Title: VIT_06s0004g06860 (Clathrin heavy chain) in Vitis vinifera

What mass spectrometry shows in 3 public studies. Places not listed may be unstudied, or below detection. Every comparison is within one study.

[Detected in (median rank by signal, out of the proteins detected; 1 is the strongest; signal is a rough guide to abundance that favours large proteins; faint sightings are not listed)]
young leaf (Vitis vinifera with Grapevine red blotch virus) [rank 200 of 2400 (1 study)]
berry mesocarp [rank 180 of 1400 (1 study)]
young leaf [rank 250 of 2400 (1 study)]
berry skin (Vitis vinifera with Vitis berlandieri with Vitis riparia) [rank 400 of 1000 (1 study)]
leaf (Vitis vinifera with Grapevine red blotch virus) [rank 790 of 3000 (1 study)]
berry skin [rank 470 of 1000 (1 study)]
leaf [rank 930 of 2900 (1 study)]
berry skin (Vitis vinifera with Vitis labrusca) [rank 520 of 820 (1 study)]
leaf petiole (Vitis vinifera with Grapevine red blotch virus) [rank 1200 of 4000 (1 study)]
leaf petiole [rank 1800 of 3900 (1 study)]

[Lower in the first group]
berry mesocarp of Niagara Rosada grapevine; veraison vs pre-veraison: 1.6× (n=3)
berry mesocarp of Niagara Rosada grapevine; post-veraison vs pre-veraison: 2.6× (n=3)
berry mesocarp of Niagara Rosada grapevine; post-veraison vs veraison: 1.6× (n=3)